## Large subunit GTPase 1 homolog (LSG1), Gallus gallus

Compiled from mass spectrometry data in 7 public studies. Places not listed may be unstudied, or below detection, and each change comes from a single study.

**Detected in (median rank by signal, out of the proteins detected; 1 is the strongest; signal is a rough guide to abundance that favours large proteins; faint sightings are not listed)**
DT40 cells [#1200 of 5100 (2 studies, 1200 to 1300)]
bursa of Fabricius (Gallus gallus with Reticuloendotheliosis virus) [#2300 of 5600 (1 study)]
chondrogenic micromass culture [#2500 of 5900 (1 study)]
midbrain [#2600 of 5800 (1 study)]
DF-1 cells (Gallus gallus with Infectious bursal disease virus) [#1900 of 2900 (1 study)]
liver [#3600 of 5300 (1 study)]